# anon-21Cb – IP13529p, Drosophila melanogaster

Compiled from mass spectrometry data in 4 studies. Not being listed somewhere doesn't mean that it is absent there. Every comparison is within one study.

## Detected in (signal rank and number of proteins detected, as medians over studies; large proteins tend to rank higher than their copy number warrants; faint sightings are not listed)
- prepupa [#2800 of 6900 (1 study)]
- larva [#2600 of 5000 (1 study)]

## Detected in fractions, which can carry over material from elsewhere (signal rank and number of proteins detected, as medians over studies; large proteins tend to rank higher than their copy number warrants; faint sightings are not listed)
- Kc167 cells, nucleus [#210 of 3600 (1 study)]
- L2-4 cells, chromatin [#530 of 3400 (1 study)]
- L2-4 cells, soluble nuclear extract [#850 of 3800 (1 study)]

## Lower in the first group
- P. entomophila infection (16 h) vs uninfected — dissected guts of adult female Drosophila melanogaster — 1.9-fold (n=5)